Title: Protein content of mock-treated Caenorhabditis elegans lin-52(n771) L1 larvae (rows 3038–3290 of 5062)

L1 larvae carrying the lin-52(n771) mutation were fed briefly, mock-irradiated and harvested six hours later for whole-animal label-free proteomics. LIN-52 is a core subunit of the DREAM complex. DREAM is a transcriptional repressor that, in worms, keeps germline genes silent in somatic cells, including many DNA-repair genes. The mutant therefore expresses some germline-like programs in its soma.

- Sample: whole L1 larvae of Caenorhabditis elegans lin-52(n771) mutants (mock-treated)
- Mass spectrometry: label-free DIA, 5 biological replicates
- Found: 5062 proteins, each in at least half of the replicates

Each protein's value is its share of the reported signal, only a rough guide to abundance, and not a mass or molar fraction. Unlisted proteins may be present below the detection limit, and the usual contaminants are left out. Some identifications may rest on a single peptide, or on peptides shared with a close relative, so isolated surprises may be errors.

CELE_Y76A2B.5 (Methylmalonic aciduria and homocystinuria type D homolog, mitochondrial): 29 ppm; ego-1 (Enhancer of Glp-One (Glp-1)): 29 ppm; CELE_T23H2.3 (Transcription termination factor 2): 29 ppm; ugt-61 (UDP-glucuronosyltransferase): 29 ppm; tag-257 (Protein kinase domain-containing protein): 28 ppm; CELE_T03F7.7 (CRAL-TRIO domain-containing protein): 28 ppm; magu-4 (MAGUK family): 28 ppm; CELE_F41E6.5 (FMN hydroxy acid dehydrogenase domain-containing protein): 28 ppm; CELE_W01G7.4 (Probable RNA polymerase II nuclear localization protein SLC7A6OS): 28 ppm; ceh-100 (C. Elegans Homeobox): 28 ppm; srp-2 (Serpin domain-containing protein): 28 ppm; CELE_F08D12.7 (T20D4.11-like domain-containing protein): 28 ppm; prmt-6 (PRotein arginine MethylTransferase): 28 ppm; pho-7 (Intestinal acid PHOsphatase): 28 ppm; vav-1 (Protein vav-1): 28 ppm; CELE_F15A4.6 (ShKT domain-containing protein): 28 ppm; CELE_Y54E5B.2 (WD_REPEATS_REGION domain-containing protein): 28 ppm; CELE_F56C11.3 (Sulfhydryl oxidase): 28 ppm; vps-20 (Related to yeast Vacuolar Protein Sorting factor): 28 ppm; CELE_F56A8.9 (CAB39 protein): 28 ppm; clec-57 (C-type LECtin): 28 ppm; CELE_D2045.9 (Glycosyltransferase 25 family member): 28 ppm; CELE_ZK596.1 (SXP/RAL-2 family protein Ani s 5-like cation-binding domain-containing protein): 28 ppm; CELE_T14B4.3 (VWFA domain-containing protein): 28 ppm.
CELE_F44E2.10 (Malectin domain-containing protein): 28 ppm; ztf-9 (Zinc finger putative Transcription Factor family): 28 ppm; flp-12 (FMRF-Like Peptide): 28 ppm; smg-3 (Suppressor with Morphological effect on Genitalia): 28 ppm; gtl-1 (GTL-1): 28 ppm; CELE_D2045.8 (BTB domain-containing protein): 28 ppm; glb-24 (GLoBin related): 28 ppm; C42D4.18 (Uncharacterized protein): 28 ppm; ech-3 (Enoyl-CoA Hydratase): 28 ppm; CELE_F33A8.6 (PPM-type phosphatase domain-containing protein): 28 ppm; CELE_R08B4.3 (Protein yippee-like): 28 ppm; mms-19 (Yeast MMS related): 28 ppm; CELE_F26G1.5 (Domain of unknown function DB domain-containing protein): 28 ppm; usp-50 (Ubiquitin Specific Protease): 28 ppm; C23H3.3 (K Homology domain-containing protein): 28 ppm; tag-196 (Cathepsin F): 28 ppm; CELE_R10H10.6 (riboflavin kinase): 28 ppm; CELE_F59A2.2 (Uncharacterized protein): 28 ppm; CELE_F23F1.5 (Snurportin-1): 27 ppm; CELE_K09G1.1 (MARVEL domain-containing protein): 27 ppm; CELE_H24G06.1 (WD_REPEATS_REGION domain-containing protein): 27 ppm; CELE_Y53H1B.2 (Slit-like 3 protein): 27 ppm; faah-2 (Fatty Acid Amide Hydrolase homolog): 27 ppm; vps-39 (Vacuolar protein sorting-associated protein 39 homolog): 27 ppm.
CELE_F30A10.9 (PIN domain-containing protein): 27 ppm; hmg-20 (HMG box domain-containing protein): 27 ppm; CELE_T10H10.2 (Sulfhydryl oxidase): 27 ppm; xbx-6 (X-BoX promoter element regulated): 27 ppm; CELE_F10G7.10 (Uncharacterized protein): 27 ppm; mys-2 (Histone acetyltransferase): 27 ppm; C01G5.9 (Glycosyltransferase family 92 protein): 27 ppm; hpo-35 (PB1 domain-containing protein): 27 ppm; CELE_F13H8.1 (Enhancer of polycomb-like protein): 27 ppm; hum-8 (Heavy chain, Unconventional Myosin): 27 ppm; crml-1 (CARMIL (Capping, ARp2/3, Myosin I Linker protein) homolog): 27 ppm; CELE_T23C6.4 (Caprin-1_dimer domain-containing protein): 27 ppm; wdr-20 (WD repeat-containing protein 20 homolog): 27 ppm; ubc-26 (UBiquitin Conjugating enzyme): 27 ppm; CELE_Y79H2A.3 (C2H2-type domain-containing protein): 27 ppm; parp-1 (Poly [ADP-ribose] polymerase 1): 27 ppm; eri-1 (3'-5' exonuclease eri-1): 27 ppm; CELE_Y65B4A.1 (17S U2 SnRNP complex component HTATSF1): 27 ppm; lron-2 (ELRR (Extracellular Leucine-Rich Repeat) ONly): 27 ppm; sld-5 (DNA replication complex GINS protein SLD5): 27 ppm; sfxn-5 (Sideroflexin-5): 27 ppm; cept-2 (Choline/EthanolaminePhosphoTransferase): 27 ppm; B0025.4 (Chromatin modification-related protein MEAF6): 27 ppm; CELE_T06D8.3 (Phosphatidic acid phosphatase type 2/haloperoxidase domain-containing protein): 27 ppm.
CELE_R08E3.2 (Uncharacterized protein): 27 ppm; CELE_W07A12.4 (BTB domain-containing protein): 27 ppm; CELE_Y56A3A.6 (WH2 domain-containing protein): 27 ppm; CELE_F53C11.5 (Zf-C3H1 domain-containing protein): 27 ppm; pnk-1 (PaNtothenate Kinase): 27 ppm; dhs-2 (DeHydrogenases, Short chain): 27 ppm; C44H4.4 (Chorein N-terminal domain-containing protein): 27 ppm; C49A9.6 (MATH (Meprin-associated Traf homology) domain containing): 27 ppm; aat-1 (Amino Acid Transporter): 27 ppm; CELE_Y53F4B.23 (Neuropeptide-Like Protein): 27 ppm; CELE_T05A12.3 (Protein SPT2 homolog): 27 ppm; CELE_F16H6.10 (FTH domain-containing protein): 27 ppm; dve-1 (Homeobox protein dve-1): 27 ppm; B0261.8 (Uncharacterized protein): 27 ppm; jhdm-1 (JmjC domain-containing histone demethylation protein 1): 27 ppm; fmo-5 (Flavin-containing monooxygenase): 27 ppm; C53D5.5 (Gamma-glutamyltranspeptidase 1): 27 ppm; CELE_K07A12.1 (Nulp1-pending protein): 27 ppm; jun-1 (Transcription factor jun-1): 27 ppm; egrh-1 (Early growth response factor homolog 1): 27 ppm; B0432.14 (Transposase): 26 ppm; CELE_Y45F3A.9 (rRNA methyltransferase 1, mitochondrial): 26 ppm; CELE_F29B9.8 (Serpentine Receptor, class T): 26 ppm; sulp-8 (SULfate Permease family): 26 ppm.
fbxc-51 (F-box C protein): 26 ppm; abts-2 (Anion transporter ABTS-2): 26 ppm; CELE_Y53G8B.1 (maleylacetoacetate isomerase): 26 ppm; gpx-6 (Glutathione peroxidase): 26 ppm; B0432.10 (Lant_dehydr_C domain-containing protein): 26 ppm; clec-5 (C-type LECtin): 26 ppm; CELE_Y73C8B.2 (AB hydrolase-1 domain-containing protein): 26 ppm; rabx-5 (RAB eXchange factor): 26 ppm; nab-1 (Neurabin-1): 26 ppm; C16H3.3 (INCENP_ARK-bind domain-containing protein): 26 ppm; CELE_ZK1248.11 (E3 SUMO-protein ligase NSE2): 26 ppm; acl-9 (ACyLtransferase-like): 26 ppm; rbc-2 (RaBConnectin related): 26 ppm; CELE_Y48A6C.4 (Pre-rRNA-processing protein Ipi1 N-terminal domain-containing protein): 26 ppm; ttr-36 (TransThyretin-Related family domain): 26 ppm; CELE_F07F6.8 (Apolipoprotein L3-like): 26 ppm; syp-1 (Synaptonemal complex protein SYP-1): 26 ppm; CELE_F54D11.4 (Uncharacterized protein): 26 ppm; npp-25 (Transmembrane protein 33 homolog): 26 ppm; erv-46 (Yeast ERV (ER to Golgi transport Vesicle protein) homolog): 26 ppm; CELE_T06F4.1 (Uncharacterized protein): 26 ppm; CELE_T28F3.8 (EGF-like domain-containing protein): 26 ppm; C26B2.7 (Cytochrome c oxidase assembly protein COX20, mitochondrial): 26 ppm; fath-1 (Fatty acid 2-hydroxylase): 26 ppm.
CELE_F33G12.7 (Uncharacterized protein): 26 ppm; CELE_T28C6.8 (Membrane protein BRI3): 26 ppm; CELE_W02D9.2 (Protein YIPF): 26 ppm; CELE_ZK287.7 (RNA_ligase domain-containing protein): 26 ppm; CELE_Y41D4A.6 (Glutamyl-tRNA(Gln) amidotransferase subunit A, mitochondrial): 26 ppm; C30G12.2 (DeHydrogenases, Short chain): 26 ppm; cel-1 (mRNA-capping enzyme): 26 ppm; cyp-14a5 (CYtochrome P450 family): 26 ppm; blos-2 (Biogenesis of lysosome-related organelles complex 1 subunit 2): 26 ppm; ugt-54 (UDP-GlucuronosylTransferase): 26 ppm; ldb-1 (LIM domain-binding protein 1): 26 ppm; mec-1 (Papilin): 26 ppm; C17H12.8 (CUB-like domain-containing protein): 26 ppm; somi-1 (Zinc finger protein somi-1): 26 ppm; CELE_Y43F8C.6 (Chromatin complexes subunit BAP18): 26 ppm; CELE_R74.8 (RING-type domain-containing protein): 26 ppm; fip-5 (Fungus-Induced Protein): 26 ppm; hcp-4 (CENP-C-like protein HCP-4): 26 ppm; CELE_Y66D12A.10 (MITD1 C-terminal phospholipase D-like domain-containing protein): 26 ppm; CELE_Y80D3A.9 (DUF833-domain-containing protein): 26 ppm; bmy-1 (Boca/MESD chaperone for YWTD beta-propeller-EGF): 26 ppm; rrc-1 (GTPase-activating protein rrc-1): 26 ppm; sdpn-1 (SynDaPiN (Synaptic dynamin binding protein) homolog): 25 ppm; CELE_Y50D4A.4 (Mic1 domain-containing protein): 25 ppm.
C52A10.2 (Carboxylic ester hydrolase): 25 ppm; CELE_E04F6.6 (Secreted protein): 25 ppm; exoc-7 (EXOCyst component): 25 ppm; cec-8 (C.Elegans Chromodomain protein): 25 ppm; B0001.8 (SET domain-containing protein): 25 ppm; cox-10 (Protoheme IX farnesyltransferase, mitochondrial): 25 ppm; cyp-33e2 (CYtochrome P450 family): 25 ppm; C14C6.5 (ShKT domain-containing protein): 25 ppm; CELE_F22G12.5 (PH domain-containing protein): 25 ppm; C08F8.2 (ATP-dependent RNA helicase SUV3 homolog, mitochondrial): 25 ppm; zip-12 (BZIP transcription factor family): 25 ppm; CELE_Y50D4B.4 (PAW domain-containing protein): 25 ppm; acs-21 (Fatty Acid CoA Synthetase family): 25 ppm; CELE_ZK856.5 (Metallophos domain-containing protein): 25 ppm; CELE_W03D8.8 (BAAT/acyl-CoA thioester hydrolase protein): 25 ppm; CELE_ZC477.3 (Coiled-coil domain-containing protein 51): 25 ppm; srgp-1 (Slit-Robo GAP homolog): 25 ppm; CELE_F09C8.2 (C3H1-type domain-containing protein): 25 ppm; CELE_M03C11.3 (PH domain-containing protein): 25 ppm; cyp-32b1 (CYtochrome P450 family): 25 ppm; C01C10.2 (Uncharacterized protein): 25 ppm; cpna-3 (CoPiNe domain protein, Atypical): 25 ppm; nep-21 (Neprilysin-21): 25 ppm; mff-2 (Mitochondrial Fission Factor): 25 ppm.
skr-20 (Skp1-related protein): 25 ppm; CELE_T07H6.1 (Carboxylesterase type B domain-containing protein): 25 ppm; gfi-2 (GEI-4 (Four) Interacting protein): 25 ppm; tag-179 (Dol-P-Glc:Glc(2)Man(9)GlcNAc(2)-PP-Dol alpha-1,2-glucosyltransferase): 25 ppm; CELE_Y39G10AR.11 (TPR_MLP1_2 domain-containing protein): 25 ppm; clec-48 (C-type LECtin): 25 ppm; C17H12.4 (Carboxylesterase type B domain-containing protein): 25 ppm; kbp-5 (KNL (Kinetochore null) Binding Protein): 25 ppm; CELE_ZK863.8 (UPAR/Ly6 domain-containing protein): 25 ppm; CELE_R05H10.3 (Dot/Icm T4SS effector): 25 ppm; cyp-33c7 (CYtochrome P450 family): 25 ppm; CELE_F10G8.9 (beta-ketoacyl-[acyl-carrier-protein] synthase I): 25 ppm; CELE_H20J04.9 (Methyltransferase domain-containing protein): 25 ppm; scd-1 (Suppressor of Constitutive Dauer formation): 25 ppm; CELE_F59F3.6 (Potassium channel tetramerisation-type BTB domain-containing protein): 25 ppm; C05E11.3 (Lysosomal-associated transmembrane protein): 24 ppm; CELE_Y39A1A.22 (Xenotropic and polytropic retrovirus receptor 1 homolog): 24 ppm; CELE_T16G1.4 (CHK kinase-like domain-containing protein): 24 ppm; C08B6.8 (Probable oligoribonuclease): 24 ppm; CELE_F26F4.12 (ANK_REP_REGION domain-containing protein): 24 ppm; CELE_F10D2.10 (Hydrolase_4 domain-containing protein): 24 ppm; tbcc-1 (TuBulin folding Cofactor C homolog): 24 ppm; CELE_Y87G2A.1 (Uncharacterized protein): 24 ppm; tir-1 (NAD(+) hydrolase tir-1): 24 ppm.
CELE_M01E5.3 (RNase NYN domain-containing protein): 24 ppm; CELE_F09B9.5 (SCP domain-containing protein): 24 ppm; ugt-33 (UDP-GlucuronosylTransferase): 24 ppm; vha-7 (V-type proton ATPase 116 kDa subunit a 4): 24 ppm; ztf-18 (Zinc finger putative Transcription Factor family): 24 ppm; chn-1 (C-term of Hsp70-iNteracting protein (CHIP family)): 24 ppm; imp-3 (IntraMembrane Protease (IMPAS) family): 24 ppm; CELE_Y51A2D.7 (Integrator complex subunit 5): 24 ppm; CELE_Y54G2A.32 (DUF148 domain-containing protein): 24 ppm; CELE_F29B9.5 (Thioredoxin domain-containing protein): 24 ppm; C24A3.4 (Alpha-methylacyl-CoA racemase): 24 ppm; CELE_K09H9.2 (Sister chromatid cohesion protein DCC1): 24 ppm; C11H1.8 (Uncharacterized protein): 24 ppm; rsd-6 (Tudor domain-containing protein): 24 ppm; C09G1.5 (Neuropeptide-Like Protein): 24 ppm; slc-36.5 (SLC (SoLute Carrier) homolog): 24 ppm; CELE_Y54E10BR.3 (RING-type E3 ubiquitin transferase): 24 ppm; CELE_Y53G8AM.8 (Uncharacterized protein): 24 ppm; gst-14 (Glutathione S-Transferase): 24 ppm; CELE_Y105E8A.14 (E3 ubiquitin-protein ligase): 24 ppm; mdt-18 (Mediator of RNA polymerase II transcription subunit 18): 24 ppm; cir-1 (CIR (Transcription factor CBF1 Interacting coRepressor) homolog): 24 ppm; dcap-2 (m7GpppN-mRNA hydrolase dcap-2): 24 ppm; egl-27 (Egg-laying defective protein 27): 24 ppm.
CELE_K07E3.2 (Non-specific serine/threonine protein kinase): 24 ppm; CELE_F13B6.3 (PA14 domain-containing protein): 24 ppm; acs-16 (Fatty Acid CoA Synthetase family): 24 ppm; CELE_ZC434.7 (Cytochrome c oxidase assembly factor 6 homolog): 24 ppm; CELE_F46B6.4 (Hflx-type G domain-containing protein): 24 ppm; tag-241 (Girdin): 24 ppm; C13B4.1 (DOMON domain-containing protein): 24 ppm; CELE_F53C3.13 (Phosphatidic acid phosphatase type 2/haloperoxidase domain-containing protein): 24 ppm; CELE_Y39B6A.37 (Structural protein): 23 ppm; scl-2 (SCP-Like extracellular protein): 23 ppm; cutl-8 (CUTiclin-Like): 23 ppm; CELE_F56G4.4 (U1-type domain-containing protein): 23 ppm; unc-10 (Rab-3-interacting molecule unc-10): 23 ppm; CELE_Y53F4B.14 (TPX2 domain-containing protein): 23 ppm; CELE_Y49E10.21 (RAD50-interacting protein 1): 23 ppm; CELE_F13D11.3 (Protein-tyrosine-phosphatase): 23 ppm; lin-45 (Raf homolog serine/threonine-protein kinase): 23 ppm; fcho-1 (FCH domain Only (FCH stands for Fes/CIP4 homology domain)): 23 ppm; C10G8.8 (HABP4_PAI-RBP1 domain-containing protein): 23 ppm; C49A1.10 (MARVEL domain-containing protein): 23 ppm; CELE_Y34B4A.4 (Rap guanine nucleotide exchange factor 1): 23 ppm; CELE_F33E11.3 (Protein phosphatase 1 regulatory subunit 21 N-terminal domain-containing protein): 23 ppm; C30B5.4 (RRM domain-containing protein): 23 ppm; hmgr-1 (3-hydroxy-3-methylglutaryl coenzyme A reductase): 23 ppm.
lnp-1 (Endoplasmic reticulum junction formation protein lunapark-1): 23 ppm; attf-3 (AT hook Transcription Factor family): 23 ppm; CELE_T23B12.8 (Putative glycoprotein hormone-beta5): 23 ppm; CELE_F44A2.5 (MIF4G domain-containing protein): 23 ppm; CELE_Y54E10BR.2 (ADP-ribosylation factor-related protein 1): 23 ppm; gip-1 (Gamma-tubulin complex component): 23 ppm; acy-1 (Adenylyl CYclase): 23 ppm; scm-1 (Secretory carrier-associated membrane protein): 23 ppm; numr-2 (NUclear localized Metal Responsive): 23 ppm; CELE_F26A1.1 (Non-structural maintenance of chromosomes element 4): 23 ppm; CELE_T02B5.3 (Carboxylic ester hydrolase): 23 ppm; CELE_Y50D7A.11 (Uncharacterized protein): 23 ppm; CELE_F40F8.4 (Fatty-acid and retinol-binding protein 1): 23 ppm.